Title: Cyp6a2, Cytochrome P450 6a2, Drosophila melanogaster

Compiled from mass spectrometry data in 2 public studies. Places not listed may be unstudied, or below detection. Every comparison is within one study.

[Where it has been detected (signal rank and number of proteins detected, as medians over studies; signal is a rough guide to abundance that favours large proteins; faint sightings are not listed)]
- larva: no. 500 of 5100 (2 studies, 390 to 600)
- prepupa: no. 910 of 6900 (1 study)

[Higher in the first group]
- heterozygous atg2 mutation vs mtDNA mutator alone, in whole third instar Drosophila melanogaster larvae: 1.7x (n=4)
- heterozygous dilp1 mutation vs mtDNA mutator alone, in whole third instar Drosophila melanogaster larvae: 2.5x (n=4)
- heterozygous tim14 mutation vs mtDNA mutator alone, in whole third instar Drosophila melanogaster larvae: 2.4x (n=4)

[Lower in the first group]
- POLγ exonuclease-deficient mtDNA mutator vs tamas wild-type control, in fat body of third instar Drosophila melanogaster larvae: 3.8x (n=4)
- POLγ exonuclease-deficient mtDNA mutator vs tamas wild-type control, in whole third instar Drosophila melanogaster larvae: 3.5x (n=4)